# ZMO1118 Glutathione S-transferase domain protein in Zymomonas mobilis

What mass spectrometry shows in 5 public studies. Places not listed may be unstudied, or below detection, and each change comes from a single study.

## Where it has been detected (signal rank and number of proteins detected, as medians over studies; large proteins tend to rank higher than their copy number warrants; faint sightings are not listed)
- cultured cells; rank 900 of 1600 (5 studies, 770 to 1100)

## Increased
- cellobiose-adapted growth vs glucose growth, in extracellular fraction (culture supernatant) of Zymomonas mobilis ZM4 expressing Caulobacter crescentus glycosyl hydrolase GH3: 2x (n=3)
- sucrose-adapted growth vs glucose growth, in extracellular fraction (culture supernatant) of Zymomonas mobilis ZM4 expressing Caulobacter crescentus glycosyl hydrolase GH3: 2.1x (n=3)
- aerobic vs anaerobic growth, rich medium, stationary phase, in Zymomonas mobilis ZM4 cells grown in rich medium with glucose: 1.6x (n=3)